== Zymomonas mobilis ZMO1901 – Inner membrane protein ==

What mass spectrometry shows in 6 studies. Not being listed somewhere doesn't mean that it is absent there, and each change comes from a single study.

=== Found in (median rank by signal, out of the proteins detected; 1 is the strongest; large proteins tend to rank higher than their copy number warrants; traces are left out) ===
- cultured cells  no. 570 of 1500 (6 studies, 400 to 770)

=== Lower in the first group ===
- extracellular fraction (culture supernatant) of Zymomonas mobilis ZM4 expressing Caulobacter crescentus glycosyl hydrolase GH3 | cellobiose-adapted growth vs glucose growth | 3-fold (n=3)
- extracellular fraction (culture supernatant) of Zymomonas mobilis ZM4 expressing Caulobacter crescentus glycosyl hydrolase GH3 | sucrose-adapted growth vs glucose growth | 2.1-fold (n=3)